**Caenorhabditis elegans tufm-2 (Mitochondrial elongation factor Tu homologue)**

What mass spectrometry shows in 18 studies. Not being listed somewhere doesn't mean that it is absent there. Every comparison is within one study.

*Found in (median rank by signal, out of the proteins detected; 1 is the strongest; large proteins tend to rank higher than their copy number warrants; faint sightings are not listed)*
- whole animal | no. 1300 of 5000 (3 studies, 1300 to 2000)
- whole organism | no. 1800 of 4100 (6 studies, 1100 to 2300)
- whole body | no. 2100 of 5200 (2 studies, 1200 to 2900)
- gonad | no. 1700 of 2500 (1 study)
- larva | no. 2000 of 3300 (1 study)
- young adult | no. 2900 of 5200 (2 studies, 2200 to 3500)

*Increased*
- insoluble fraction of lysate from non-synchronized hsp-17 deletion Caenorhabditis elegans heated at 37 °C; added Sip1 vs no added chaperone: 3.2x (n=4)
- whole adult C. elegans worms; daf-2(e1370) vs wild type, both at day 15 of adulthood: 7.7x (n=4)
- whole adult Caenorhabditis elegans worms fed E. coli HT115; ncl-1 RNAi vs control RNAi at adult day 2: 1.5x (n=5)

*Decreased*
- soluble fraction of lysate from non-synchronized hsp-17 deletion Caenorhabditis elegans heated at 37 °C; added Hsp17 vs no added chaperone: 1.8x (n=4)